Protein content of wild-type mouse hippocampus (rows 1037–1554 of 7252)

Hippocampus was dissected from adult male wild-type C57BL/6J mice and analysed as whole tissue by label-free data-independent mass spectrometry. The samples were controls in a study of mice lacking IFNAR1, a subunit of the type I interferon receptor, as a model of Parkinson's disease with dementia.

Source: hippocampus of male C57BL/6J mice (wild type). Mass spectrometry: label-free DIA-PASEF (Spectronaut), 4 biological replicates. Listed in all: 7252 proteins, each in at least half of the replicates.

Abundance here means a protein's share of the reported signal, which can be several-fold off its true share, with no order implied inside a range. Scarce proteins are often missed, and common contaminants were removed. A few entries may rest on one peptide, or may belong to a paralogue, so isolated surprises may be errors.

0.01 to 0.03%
gene,accession
Aars1,Q8BGQ7
Acaa1a,Q921H8
Acad9,Q8JZN5
Acot13,Q9CQR4
Adam22,Q9R1V6
Adap1,E9PY16
Adh5,P28474
Afg3l2,Q8JZQ2
Ahcyl1,Q80SW1
Aifm1,Q9Z0X1
Ak3,Q9WTP7
Ak5,Q920P5
Alg2,Q9DBE8
Alyref,O08583
Anp32b,Q9EST5
Anxa11,P97384
Ap1m1,P35585
Ap3m2,Q8R2R9
Ap3s1,Q9DCR2
App,P12023
Arf6,P62331
Arhgap1,A2AH25
Asah1,Q9WV54
Asb6,Q91ZU1
Atad1,Q9D5T0
Atcay,Q8BHE3
Atp1b3,P97370
Atp4a,Q64436
Atp5f1e,P56382
Bcas1,Q80YN3
Blmh,Q8R016
Blvra,Q9CY64
Bphl,Q8R164
C1qa,P98086
C1qc,Q02105
Cacna2d1,O08532
Calb2,Q08331
Camk2d,Q6PHZ2
Camk2g,A0A2I3BQP6
Capn5,O08688
Carhsp1,Q9CR86
Cbx3,Q9DCC5
Ccdc22,Q9JIG7
Cd9,P40240
Cd99,Q8VCN6
Celf2,V9GX43
Cept1,Q8BGS7
Cfl2,P45591
Chl1,P70232
Chmp4b,Q9D8B3
Clasp2,Q8BRT1
Cmtm5,Q9D6G9
Cnn3,Q9DAW9
Cnrip1,Q5M8N0
Col4a2,P08122
Cops4,O88544
Cops6,O88545
Crip2,Q9DCT8
Crk,Q64010
Csde1,Q91W50
Csnk2a1,Q60737
Cst3,P21460
Cttnbp2,B9EJA2
Cyb5b,Q9CQX2
Ddx39a,Q8VDW0
Ddx3x,Q62167
Dera,Q91YP3
Dgkb,Q6NS52
Dlg1,E9Q9H0
Dlgap1,Q9D415
Dnajc11,Q5U458
Dnajc5,P60904
Dnpep,Q9Z2W0
Dync1i1,O88485
Ehd2,Q8BH64
Eif1,P48024
Eif1ax,Q8BMJ3
Eif2s3x,Q9Z0N1
Eif3b,Q8JZQ9
Eif4a1,P60843
Eif4e,P63073
Elavl4,Q61701
Elmo2,Q8BHL5
Enoph1,Q8BGB7
Eppk1,Q8R0W0
Erc2,Q6PH08
Ermn,Q5EBJ4
Exoc3,Q6KAR6
Faah,O08914
Farp1,F8VPU2
Farsb,Q9WUA2
Fbxl16,A2RT62
Fbxo2,Q80UW2
Fech,P22315
Fkbp8,O35465
Flot1,O08917
Flot2,Q60634
Frrs1l,B1AXV0
G3bp2,P97379
Gabrb2,P63137
Gal3st4,E9Q7N6
Ganab,Q8BHN3
Gars1,Q9CZD3
Gbp9,Q8BTS3
Gdap1,O88741
Gdpd1,Q9CRY7
Gltp,Q9JL62
Gm20425,E9Q035
Gmfb,Q9CQI3
Gnb4,P29387
Gng3,P63216
Gng4,P50153
Gnl1,P36916
Gps1,G3UXW9
Grhpr,Q91Z53
Grin2b,Q01097
Grk2,Q99MK8
Grm2,Q14BI2
Gsn,P13020
Gspt1,Q8R050
H2ac20/Hist2h2aa1,Q64523
H2ac21,Q64522
H2ax,P27661
H2az1/H2az2,P0C0S6
Hadha,Q8BMS1
Hdgf,P51859
Hdhd2,Q3UGR5
Hepacam,Q640R3
Hexb,P20060
Hint2,Q9D0S9
Hmgn3,Q9DCB1
Hnrnpab,Q99020
Hnrnph3,D3YWT1
Hpcal1,P62748
Hsbp1,Q9CQZ1
Hsd17b12,O70503
Hsdl1,Q8BTX9
Hyou1,Q9JKR6
Ipo5,Q8BKC5
Iqsec2,A4GZ26
Kars1,Q99MN1
Kcnd2,Q9Z0V2
Kctd16,Q5DTY9
Kgd4,Q9CQX8
Kras,P32883
Krt8,P11679
Lingo1,Q9D1T0
Lman2,Q9DBH5
Lmna,P48678
Lta4h,P24527
Macrod1,Q922B1
Map2k4,P47809
Mast4,Q811L6
Mat2b,Q99LB6
Mecp2,Q9Z2D6
Mecr,Q9DCS3
Mlec,Q6ZQI3
Mpi,Q924M7
Mt-Cyb,P00158
Mtch1,Q791T5
Mtnd1,P03888
Mtnd5,P03921
Mtx2,O88441
Myo18a,Q9JMH9
Nae1,Q8VBW6
Nap1l1,P28656
Nceh1,Q8BLF1
Ndrg1,Q62433
Ndrg4,Q8BTG7
Ndufa3,Q9CQ91
Ndufs5,Q99LY9
Negr1,Q80Z24
Nherf1,P70441
Nlgn2,Q69ZK9
Nmt1,O70310
Nono,Q99K48
Npy,P57774
Ntrk3,Q6VNS1
Oat,P29758
Ola1,Q9CZ30
Olfm1,O88998
Opalin,Q7M750
Paics,Q9DCL9
Paip1,F6Y616
Pals2,Q9JLB0
Parn,Q8VDG3
Pck2,Q8BH04
Pclo,Q9QYX7
Pdcd5,P56812
Pdcd6,P12815
Pde1b,Q01065
Pdhx,Q8BKZ9
Pepd,Q11136
Pgp,Q8CHP8
Phactr1,Q2M3X8
Pi4ka,E9Q3L2
Picalm,Q7M6Y3
Pld3,O35405
Plppr4,Q7TME0
Pls3,B1AX58
Ppif,Q99KR7
Ppm1a,P49443
Ppme1,Q8BVQ5
Ppp1r1a,Q9ERT9
Ppp2r5d,Q7TNL5
Ppp2r5e,Q61151
Ppp5c,Q60676
Praf2,Q9JIG8
Prep,Q9QUR6
Prkar1a,Q9DBC7
Prkar2b,P31324
Prkce,P16054
Prkcsh,O08795
Prxl2a,Q9CYH2
Psma3,O70435
Psmb5,O55234
Psmb8,P28063
Psmc5,P62196
Psmc6,P62334
Psmd11,Q8BG32
Psmd2,Q8VDM4
Psmd5,Q8BJY1
Psmd9,Q9CR00
Pspc1,Q8R326
Ptpra,Q91V35
Pvalb,P32848
Pzp,Q61838
Rab21,P35282
Rab4a,P56371
Rab6b,P61294
Rad23b,P54728
Ralgapa2,A3KGS3
Rap2a,Q80ZJ1
Rapgef2,A0A0A6YWG7
Rasal1,Q9Z268
Rbbp9,O88851
Rbfox2,Q8BP71
Rbm8a,Q9CWZ3
Rgs6,Q9Z2H2
Rgs7,Q80XD3
Rhot1,Q8BG51
Rpl10a,A0A3B2WBL1
Rpl14,Q9CR57
Rpl17,Q9CPR4
Rpl21,O09167
Rpl28,P41105
Rpl31,P62900
Rpl34,Q9D1R9
Rpl35,Q6ZWV7
Rpl36a,P83882
Rps2,P25444
Rps29,P62274
Rsph9,Q9D9V4
Sbf1,Q6ZPE2
Scamp4,Q9JKV5
Scn2a,B1AWN6
Sec14l2,Q99J08
Sec24c,A0A286YDI8
Septin9,Q80UG5
Serpina3k,A0A0R4J0I1
Serpinb1a,Q9D154
Set,Q9EQU5
Sez6l2,Q4V9Z5
Sf3b2,Q3UJB0
Sh3bgrl,Q9JJU8
Sidt1,E9Q247
Slc12a2,E9QM38
Slc1a4,O35874
Slc2a3,P32037
Slc30a3,P97441
Slc38a3,Q9DCP2
Slc41a3,Q921R8
Slc4a10,Q5DTL9
Slc6a9,P28571
Slc7a14,Q8BXR1
Smap1,Q91VZ6
Snph,Q80U23
Snu13,Q9D0T1
Snx19,Q6P4T1
Spcs2,Q9CYN2
Sri,Q6P069
Srm,Q64674
Srr,Q9QZX7
Srsf10,Q9R0U0
Ssb,P32067
Stub1,Q9WUD1
Stx7,O70439
Stxbp5,Q8K400
Stxbp5l,Q5DQR4
Sult4a1,P63046
Syncrip,Q7TMK9
Tceal5,Q8CCT4
Tmem198,Q8BG75
Tmem30a,Q8VEK0
Tmod2,Q9JKK7
Tomm20,Q9DCC8
Tpd52l2,A2AUD5
Tra2b,P62996
Trappc2,Q9CQP2
Trim28,Q62318
Trim3,Q9R1R2
Tubb1,A2AQ07
Twf2,Q9Z0P5
Txndc17,Q9CQM5
Ubqln2,Q9QZM0
Vars1,Q9Z1Q9
Vps33a,Q9D2N9
Wbp2,P97765
Wipf3,P0C7L0
Xpnpep1,Q3UE92

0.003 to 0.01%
gene,accession
Acan,Q61282
Acsbg1,Q99PU5
Actr10,Q9QZB7
Adam11,Q9R1V4
Adcy9,P51830
Afg3l1,Q920A7
Akr1b10,G5E895
Akr7a2,Q8CG76
Ap1g1,P22892
Arhgef2,Q60875
Arpp19,P56212
Arsb,P50429
Ass1,P16460
Atp2b4,E9Q828
Banf1,O54962
Blvrb,Q923D2
Cask,O70589
Cd200,O54901
Cdk5,P49615
Cds2,Q99L43
Chchd3,D3Z0L4
Chmp5,Q9D7S9
Chordc1,Q9D1P4
Clic4,Q9QYB1
Clpp,O88696
Clu,Q06890
Clvs1,Q9D4C9
Cnr1,P47746
Coasy,Q9DBL7
Col4a1,P02463
Cops5,O35864
Cops8,Q8VBV7
Coro7,Q9D2V7
Cpm,Q80V42
Ctnnd2,O35927
Cul2,Q9D4H8
Cyp46a1,Q9WVK8
Cystm1,Q8K353
Ddost,O54734
Decr1,Q9CQ62
Dgkg,Q91WG7
Dnaja3,Q99M87
Dnm3,Q8BZ98
Eif3c,Q8R1B4
Eif4a3,Q91VC3
Eif4h,Q9WUK2
Elavl1,P70372
Enpp6,Q8BGN3
Erh,P84089
Eri3,Q8C460
Erp29,P57759
Fabp3,P11404
Fam49b,A0A2I3BQK1
Fam98b,Q80VD1
Fkbp1b,Q9Z2I2
Fkbp3,Q62446
G6pdx,Q00612
Gabra1,P62812
Gabrb3,P63080
Glrx3,Q9CQM9
Gmps,Q3THK7
Gpr158,Q8C419
Gpx1,P11352
Gripap1,A2AEW8
Gsr,P47791
Gucy1b1,O54865
Hars1,Q61035
Hdhd3,Q9CYW4
Hint3,Q9CPS6
Hnrnpdl,D3YTQ3
Hnrnpul1,Q8VDM6
Iars2,Q8BIJ6
Itsn1,E9Q0N0
Kbtbd11,Q8BNW9
Kcna1,P16388
Kif1a,A0A087WQE8
Kif5b,Q61768
Kirrel2,Q7TSU7
L2hgdh,Q91YP0
Lcmt1,A0A0U1RNF2
Lonp1,Q8CGK3
Lrpprc,Q6PB66
Map6d1,Q14BB9
Mapk8ip1,Q9WVI9
Mapre1,Q61166
Mark2,Q05512
Mblac2,Q8BL86
Mcts1,Q9DB27
Mgll,O35678
Mink1,Q9JM52
Mlf2,Q99KX1
Mpp3,Q6XE40
Mrps34,Q9JIK9
Mtarc2,Q922Q1
Mtatp6,P00848
Mtcl3,Q6NZL0
Mtfp1,Q9CRB8
Myo5c,E9Q1F5
Ndufb11,O09111
Necab2,Q91ZP9
Nlgn3,Q8BYM5
Nmral1,Q8K2T1
Nras,P08556
Nudc,O35685
Nudt10/Nudt11,P0C027
Numbl,O08919
Ocrl,Q6NVF0
Opa3,Q505D7
Opcml,Q6DFY2
Pacsin2,Q9WVE8
Pak1,G5E884
Pcp4l1,Q6W8Q3
Pcyox1,Q9CQF9
Pdcd6ip,Q9WU78
Pdia4,P08003
Pex5l,F8SLQ1
Pfdn1,Q9CWM4
Pgls,Q9CQ60
Pgrmc2,Q80UU9
Phf24,Q80TL4
Pigt,Q8BXQ2
Pitpnc1,Q8K4R4
Pitpnm1,O35954
Plppr2,Q8VCY8
Ppp1r9a,H3BJD6
Prmt1,Q9JIF0
Prpf19,Q99KP6
Psma4,Q9R1P0
Psmc2,P46471
Psmd3,P14685
Psph,Q99LS3
Ptk2,P34152
Ptms,Q9D0J8
Ptprs,B0V2N1
Pycr1,Q922W5
Rab15,Q8K386
Rab39b,Q8BHC1
Rab3gap2,A0A0A6YWM5
Rap1b,Q99JI6
Rdh14,Q9ERI6
Rnh1,Q91VI7
Rpl18a,P62717
Rpl23,P62830
Rpl24,Q8BP67
Rpl36,P47964
Rps17,P63276
Rps21,Q9CQR2
Rps26,P62855
Rps5,P97461
S100a13,P97352
Sacm1l,Q9EP69
Safb,D3YXK2
Sccpdh,Q8R127
Scg2,Q03517
Sdr39u1,Q5M8N4
Sec31a,Q3UPL0
Selenbp1,P17563
Septin2,P42208
Shank3,A0A0A0MQD5
Shisa4,Q8CA71
Shisa7,Q8C3Q5
Sipa1l1,Q8C0T5
Slc17a6,Q8BLE7
Slc25a1,Q8JZU2
Slc25a23,Q6GQS1
Slc25a46,Q9CQS4
Slc6a7,Q6PGE7
Sms,P97355
Snx12,O70493
Snx3,O70492
Sort1,Q6PHU5
Src,P05480
Stk39,Q9Z1W9
Stmn3,O70166
Strap,Q9Z1Z2
Strn,O55106
Strn4,P58404
Stx6,Q9JKK1
Tars1,Q9D0R2
Tf,Q921I1
Thop1,Q8C1A5
Timm50,Q9D880
Tln2,A0A1L1SQ51
Tmem256,Q5F285
Tmpo,Q61029
Tmx4,Q8C0L0
Tnik,B2RQ80
Tollip,Q9QZ06
Tomm22,Q9CPQ3
Tprg1l,Q9DBS2
Tsc22d1,P62500
Ttc7b,E9Q6P5
Ttyh1,Q9D3A9
Txnl1,Q8CDN6
Ube3a,O08759
Ubqln1,Q8R317
Uqcrq,Q9CQ69
Usp14,Q9JMA1
Usp9x,P70398
Vat1l,Q80TB8
Vma21,Q78T54
Vps4b,P46467
Vti1b,Q91XH6
Vwa5a,Q99KC8
Wasf1,Q8R5H6
Wrn,O09053
Xpo1,Q6P5F9
Xpo7,Q9EPK7